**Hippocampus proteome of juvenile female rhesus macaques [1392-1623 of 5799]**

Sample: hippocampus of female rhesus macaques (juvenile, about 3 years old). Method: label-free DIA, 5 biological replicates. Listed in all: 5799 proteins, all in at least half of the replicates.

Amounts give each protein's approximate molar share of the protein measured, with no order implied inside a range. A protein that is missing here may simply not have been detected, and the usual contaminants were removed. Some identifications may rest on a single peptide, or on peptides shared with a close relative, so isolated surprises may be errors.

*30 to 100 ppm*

| id | accession | protein |
| --- | --- | --- |
| A0A1D5Q0D8 | A0A1D5Q0D8 |  |
| A0A1D5Q3G2 | A0A1D5Q3G2 |  |
| A0A1D5Q7A8 | A0A1D5Q7A8 |  |
| A0A1D5QDQ9 | A0A1D5QDQ9 |  |
| A0A1D5QET6 | A0A1D5QET6 |  |
| A0A1D5QI99 | A0A1D5QI99 |  |
| A0A1D5QJB5 | A0A1D5QJB5 |  |
| A0A1D5QKM8 | A0A1D5QKM8 |  |
| A0A1D5QNX0 | A0A1D5QNX0 | Small ribosomal subunit protein eS17 |
| A0A1D5QQW6 | A0A1D5QQW6 |  |
| A0A1D5QR02 | A0A1D5QR02 |  |
| A0A1D5QST3 | A0A1D5QST3 |  |
| A0A1D5QSY6 | A0A1D5QSY6 |  |
| A0A1D5QTZ3 | A0A1D5QTZ3 |  |
| A0A1D5R1F6 | A0A1D5R1F6 |  |
| A0A1D5R3E6 | A0A1D5R3E6 |  |
| A0A1D5R3G2 | A0A1D5R3G2 |  |
| A0A1D5R7H0 | A0A1D5R7H0 |  |
| A0A1D5R7L4 | A0A1D5R7L4 |  |
| A0A1D5R848 | A0A1D5R848 |  |
| A0A1D5R9A4 | A0A1D5R9A4 |  |
| A0A1D5RAM8 | A0A1D5RAM8 |  |
| A0A1D5RCC5 | A0A1D5RCC5 |  |
| A0A1D5RDY2 | A0A1D5RDY2 |  |
| A0A1D5RJ26 | A0A1D5RJ26 |  |
| A0N065 | A0N065 | Coagulation factor X |
| AASDHPPT | F7GS66 | L-aminoadipate-semialdehyde dehydrogenase-phosphopantetheinyl transferase |
| ABR | F7HGQ1 | Active breakpoint cluster region-related protein |
| ADAM23 | F6PUK7 | ADAM metallopeptidase domain 23 |
| AKR7L | F7FSG0 | Aldo-keto reductase family 7, member A2 (aflatoxin aldehyde reductase) |
| ALDH1L2 | F6W9P8 | 10-formyltetrahydrofolate dehydrogenase |
| APEH | F7G744 | Acylamino-acid-releasing enzyme |
| APPL1 | A0A1D5QC91 | DCC-interacting protein 13-alpha |
| ARHGEF7 | F6Z9L8 | Rho guanine nucleotide exchange factor 7 |
| ARL6IP1 | A0A1D5R3S8 | ARL6 interacting reticulophagy regulator 1 |
| ARPP19 | A0A1D5R5Z2 | cAMP-regulated phosphoprotein 19 |
| ASPA | F7DR53 | Aspartoacylase |
| ATP6AP2 | A0A1D5QQG2 | Renin receptor |
| BAX | F6ZV71 | Apoptosis regulator BAX |
| BCAS1 | F7GNU8 | Brain enriched myelin associated protein 1 |
| BCAT1 | A0A1D5Q6Y3 | Branched-chain-amino-acid aminotransferase |
| BRSK1 | H9EMW8 | BR serine/threonine kinase 1 |
| CAPN2 | A0A1D5QV13 | Calpain-2 catalytic subunit |
| CARHSP1 | F7F6H6 | Calcium-regulated heat-stable protein 1 |
| CAT | F6PLF0 | Catalase |
| CD44 | F6ZDW3 | CD44 antigen |
| CHDH | F6SIV5 | Choline dehydrogenase |
| CHL1 | F7B8S4 | Neural cell adhesion molecule L1-like protein |
| CHMP1B | H9EQ92 | Charged multivesicular body protein 1b |
| CISD2 | F6URX4 | CDGSH iron-sulfur domain-containing protein 2 |
| CKM | F6ZLQ5 | Creatine kinase M-type |
| CLASP1 | A0A1D5QL59 | CLIP-associating protein 1 |
| CLIP2 | I2CUS1 | CAP-Gly domain containing linker protein 2 |
| CMBL | F7GKB9 | Carboxymethylenebutenolidase homolog |
| CNTNAP2 | F6QIU9 | Contactin associated protein 2 |
| COPS6 | F6YPF9 | COP9 signalosome complex subunit 6 |
| COQ3 | G7MPZ2 | Ubiquinone biosynthesis O-methyltransferase, mitochondrial |
| COQ6 | A0A1D5RHW5 | Ubiquinone biosynthesis monooxygenase COQ6, mitochondrial |
| CRACDL | A0A1D5Q703 | CRACD like |
| CRKL | F6VK11 | Crk-like protein |
| CROCC | F7F2G6 | Ciliary rootlet coiled-coil, rootletin |
| CRYL1 | F6S471 | L-gulonate 3-dehydrogenase |
| CSE1L | F7AUV0 | Exportin-2 |
| CXADR | F7FY16 | CXADR Ig-like cell adhesion molecule |
| CYRIA | F6UFH8 | CYFIP related Rac1 interactor A |
| DCTN3 | F7HC42 | Dynactin subunit 3 |
| DCTN4 | A0A1D5REW8 | Dynactin subunit 4 |
| DLGAP3 | F7ATM3 | DLG associated protein 3 |
| DNAJA1 | F7C2X2 | DnaJ homolog subfamily A member 1 |
| DOCK4 | H9G2D7 | Dedicator of cytokinesis protein 4 |
| DPP3 | G7NC55 | Dipeptidyl peptidase 3 |
| EGK_01256 | G7MDK1 | 26S proteasome non-ATPase regulatory subunit 4 |
| EGK_02756 | G7N365 | AAA+ ATPase domain-containing protein |
| EGK_02797 | G7N399 | tRNA (uracil-5-)-methyltransferase homolog A |
| EGK_04326 | G7N699 | GOLD domain-containing protein |
| EGK_06529 | G7NE04 | Tripeptidyl-peptidase 1 |
| EGK_07173 | F7AJK4 | 14 kDa phosphohistidine phosphatase |
| EGK_09287 | G7NK23 | TSC22 domain family protein 1 |
| EGK_09570 | G7NKG1 | Rho-associated protein kinase 1 |
| EGK_10515 | G7NMT4 | Tubulin-folding cofactor B |
| EGK_10578 | G7NNJ2 | Delta(3,5)-Delta(2,4)-dienoyl-CoA isomerase, mitochondrial |
| EGK_10696 | G7NM81 | IRG-type G domain-containing protein |
| EGK_11856 | G7MJ71 | Methylcrotonoyl-CoA carboxylase subunit alpha, mitochondrial |
| EGK_13962 | G7MLY3 | ADAM metallopeptidase domain 22 |
| EGK_13980 | G7MLZ9 | Piccolo presynaptic cytomatrix protein |
| EGK_14349 | G7MNH0 | Arf-GAP with GTPase, ANK repeat and PH domain-containing protein 3 |
| EGK_16508 | G7MTS6 | Actin, cytoplasmic 1 |
| EGK_16573 | G7MU97 | Transportin-1 |
| EGK_19529 | G7N1R7 | Putative G-protein coupled receptor 158 |
| EGK_19765 | G7N293 | small monomeric GTPase |
| EHD4 | F7HAE5 | EH domain containing 4 |
| EIF2S1 | F7EFD7 | Eukaryotic translation initiation factor 2 subunit 1 |
| EML5 | F6Q7T2 | EMAP like 5 |
| ENOPH1 | H9EN79 | Enolase-phosphatase E1 |
| EPHA4 | G7N911 | receptor protein-tyrosine kinase |
| EPM2AIP1 | A0A1D5QGL5 | EPM2A interacting protein 1 |
| ERC1 | A0A1D5QGS9 | ELKS/RAB6-interacting/CAST family member 1 |
| ERC2 | F7E3N0 | ELKS/RAB6-interacting/CAST family member 2 |
| ERMN | A0A1D5Q5I2 | Ermin |
| F6QDA6 | F6QDA6 |  |
| F6QXH9 | F6QXH9 |  |
| F6RSH7 | F6RSH7 |  |
| F6W0F3 | F6W0F3 | Large ribosomal subunit protein eL34 |
| F6WIP3 | F6WIP3 |  |
| F6WLR7 | F6WLR7 |  |
| F7D9J7 | F7D9J7 |  |
| F7FVD5 | F7FVD5 |  |
| F7GKI2 | F7GKI2 |  |
| F7GMK4 | F7GMK4 | Ig-like domain-containing protein |
| F7H802 | F7H802 |  |
| F7HQL2 | F7HQL2 |  |
| FAM162A | A0A1D5QW58 | Protein FAM162A |
| FAM210A | F7HI95 | Protein FAM210A |
| FARP1 | G7NJI7 | FERM, ARHGEF and pleckstrin domain-containing protein 1 |
| FBXL16 | F7CPY3 | F-box/LRR-repeat protein 16 |
| FLNA | F7GCM2 | Filamin A |
| G7MVQ3 | G7MVQ3 |  |
| GABBR2 | H9FCL7 | Gamma-aminobutyric acid type B receptor subunit 2 |
| GABRG2 | F7A3C2 | Gamma-aminobutyric acid receptor subunit gamma-2 |
| GET4 | F7HLK7 | Guided entry of tail-anchored proteins factor 4 |
| GNG10 | A0A1D5RGW5 | Guanine nucleotide-binding protein subunit gamma |
| GPAA1 | F6X2H5 | Glycosylphosphatidylinositol anchor attachment 1 |
| GPS1 | A0A1D5QKK3 | COP9 signalosome complex subunit 1 |
| GPX1 | F7GVP7 | Glutathione peroxidase |
| GRK2 | H9FQI5 | G protein-coupled receptor kinase |
| GRM3 | F6YNZ0 | Metabotropic glutamate receptor 3 |
| GSPT1 | H9F7N2 | Eukaryotic peptide chain release factor GTP-binding subunit ERF3A isoform 1 |
| GYG1 | A0A1D5RA91 | glycogenin glucosyltransferase |
| HARS1 | G7MUZ2 | Histidine--tRNA ligase, cytoplasmic |
| HDAC11 | A0A1D5QGQ7 | Histone deacetylase 11 |
| HEBP1 | F6UQB6 | Heme-binding protein 1 |
| HGS | F7EWU7 | Hepatocyte growth factor-regulated tyrosine kinase substrate |
| HIBADH | F6W2R9 | 3-hydroxyisobutyrate dehydrogenase |
| HINT2 | F7GRL0 | Histidine triad nucleotide binding protein 2 |
| HNMT | F7EYX9 | Histamine N-methyltransferase |
| HSBP1 | F7GKB4 | Heat shock factor-binding protein 1 |
| HSDL2 | G7NEH8 | Hydroxysteroid dehydrogenase-like protein 2 |
| HTRA2 | F6UNR7 | Serine protease HTRA2, mitochondrial |
| HUWE1 | A0A1D5Q8T6 | E3 ubiquitin-protein ligase HUWE1 |
| HYOU1 | A0A1D5QH14 | Hypoxia up-regulated protein 1 |
| I2CYV6 | I2CYV6 |  |
| IAH1 | F7EV90 | Isoamyl acetate-hydrolyzing esterase 1 homolog |
| IQSEC1 | F7B954 | IQ motif and Sec7 domain ArfGEF 1 |
| IQSEC2 | A0A1D5QE91 | IQ motif and Sec7 domain ArfGEF 2 |
| ITSN1 | A0A1D5Q3A8 | Intersectin-1 |
| KCNA1 | F7DS72 | Potassium voltage-gated channel subfamily A member 1 |
| KCNQ2 | H9F8G5 | Potassium voltage-gated channel subfamily KQT member 2 isoform b |
| KIF1A | I0FGF7 | plus-end-directed kinesin ATPase |
| KIF21A | A0A1D5QNE6 | Kinesin-like protein KIF21A |
| LAMTOR3 | G7MTI2 | Ragulator complex protein LAMTOR3 |
| LGALSL | F6QMT0 | Galectin |
| LOC717595 | F6WSI0 | Metaxin-1 |
| LRRC4B | F7H0A3 | Leucine rich repeat containing 4B |
| LRRC59 | F7HBZ3 | Leucine-rich repeat-containing protein 59 |
| LYST | F7ETS3 | Lysosomal-trafficking regulator |
| MADD | A0A1D5RCB9 | MAP kinase-activating death domain protein |
| MDN1 | A0A1D5RFT0 | Midasin |
| MFN1 | F6ZJ43 | Mitofusin 1 |
| MMUT | A0A1D5Q5J8 | Methylmalonyl-CoA mutase, mitochondrial |
| MPI | A0A1D5Q678 | Mannose-6-phosphate isomerase |
| MPP2 | A0A1D5Q5W1 | MAGUK p55 scaffold protein 2 |
| MTCH1 | F6RSL8 | Mitochondrial carrier homolog 1 |
| NARS1 | A0A1D5QCG7 | Asparagine--tRNA ligase, cytoplasmic |
| NBEA | F6YF98 | Neurobeachin |
| NCK2 | F7D094 | Cytoplasmic protein |
| NDRG3 | H9ESC4 | NDRG family member 3 |
| NDUFV3 | F7G588 | NADH:ubiquinone oxidoreductase subunit V3 |
| OPLAH | F6XQF8 | 5-oxoprolinase, ATP-hydrolysing |
| PA2G4 | I0FGA6 | Proliferation-associated protein 2G4 |
| PACS1 | I0FT91 | Phosphofurin acidic cluster sorting protein 1 |
| PAIP1 | H9Z4G0 | Polyadenylate-binding protein-interacting protein 1 |
| PAM | F7BDW8 | Peptidylglycine alpha-amidating monooxygenase |
| PDK2 | G7NHF8 | Protein-serine/threonine kinase |
| PITPNA | H9FVV5 | Phosphatidylinositol transfer protein alpha isoform |
| PPP1R8 | F6V089 | Syntaxin-12 |
| PPP5C | F6XI05 | Serine/threonine-protein phosphatase |
| PPT1 | A0A1D5QL55 | Palmitoyl-protein thioesterase 1 |
| PRKCB | H9FX30 | Protein kinase C |
| PRKCSH | F7C6C6 | Glucosidase 2 subunit beta |
| PRKDC | H9F7B0 | DNA-dependent protein kinase catalytic subunit |
| PSMA7 | H9FXA8 | Proteasome subunit alpha type |
| PTPN23 | H9FSM4 | Tyrosine-protein phosphatase non-receptor type 23 |
| RAB22A | F7H676 | RAB22A, member RAS onco family |
| RAB3GAP2 | F7GDQ3 | RAB3 GTPase activating non-catalytic protein subunit 2 |
| RAB4A | F7F8R4 | Ras-related protein Rab-4 |
| RGS7 | F6SVC6 | Regulator of G protein signaling 7 |
| RHEB | F7H5C5 | GTP-binding protein Rheb |
| RPL23 | A0A1D5R3G7 | Large ribosomal subunit protein uL14 |
| RPL3 | F6R318 | 60S ribosomal protein L3 |
| RPS19 | A0A1D5QAF4 | Small ribosomal subunit protein eS19 |
| RUVBL2 | F6ZUY6 | RuvB-like helicase |
| S100A16 | H9Z3V3 | Protein S100 |
| SCEL | A0A1D5R8I2 | Sciellin |
| SCP2 | A0A1D5QEZ7 | Sterol carrier protein 2 |
| SDR39U1 | F6YM95 | Short chain dehydrogenase/reductase family 39U member 1 |
| SEC31A | F6TGH7 | Protein transport protein Sec31A |
| SGTB | F6WDT2 | Small glutamine-rich tetratricopeptide repeat-containing protein beta |
| SHANK2 | F7BTS3 | SH3 and multiple ankyrin repeat domains 2 |
| SHANK3 | H9FJH9 | SH3 and multiple ankyrin repeat domains protein 3 |
| SLC12A2 | H9FYQ0 | Solute carrier family 12 member 2 |
| SLC27A4 | G7NFS5 | Arachidonate--CoA ligase |
| SMAP1 | F6TGS4 | Succinate dehydrogenase complex assembly factor 4 |
| SMAP2 | G7MGA8 | Small ArfGAP2 |
| SMPD3 | F7D3F4 | Sphingomyelin phosphodiesterase 3 |
| SORD | F6XVN0 | Sorbitol dehydrogenase |
| SPR | F6YUE9 | Sepiapterin reductase |
| STAM | G7N1N9 | Signal transducing adapter molecule 1 |
| STMN2 | A0A1D5Q6C7 | Stathmin |
| STRN | F6YB73 | Striatin |
| STUB1 | H9FNL3 | E3 ubiquitin-protein ligase CHIP |
| TARDBP | H9EMX3 | TAR DNA-binding protein 43 |
| TIPRL | H9ENJ3 | TIP41-like protein |
| TLN2 | F7C628 | Talin 2 |
| TMED10 | A0A1D5R1P2 | Transmembrane emp24 domain-containing protein 10 |
| TMEM205 | H9YY46 | Transmembrane protein 205 |
| TOMM5 | F7F1V8 | Mitochondrial import receptor subunit TOM5 homolog isoform 1 |
| TRAPPC3 | A0A1D5Q8B3 | Trafficking protein particle complex subunit |
| TUSC2 | F7DQ08 | Tumor suppressor 2, mitochondrial calcium regulator |
| TWF1 | A0A1D5Q8A4 | Twinfilin-1 |
| TXNRD2 | F6Q9R7 | thioredoxin-disulfide reductase (NADPH) |
| U2AF2 | F6RZR0 | Splicing factor U2AF subunit |
| U2SURP | F7H294 | U2 snRNP-associated SURP motif-containing protein |
| UBE2I | F6PWX4 | Ubiquitin conjugating enzyme E2 I |
| USP7 | F6S6E3 | Ubiquitin carboxyl-terminal hydrolase 7 |
| USP9X | F6RFQ2 | ubiquitinyl hydrolase 1 |
| VCL | F7F2A5 | Vinculin |
| VPS26B | A0A1D5Q748 | VPS26, retromer complex component B |
| WASF3 | F7DDG6 | Wiskott-Aldrich syndrome protein family member |
| XPO7 | H9EP24 | Exportin-7 |
| YKT6 | F6PLE2 | Synaptobrevin homolog YKT6 |
| ZADH2 | H9EWL2 | 15-oxoprostaglandin 13-reductase |
| ZDHHC20 | A0A1D5RIP0 | Palmitoyltransferase |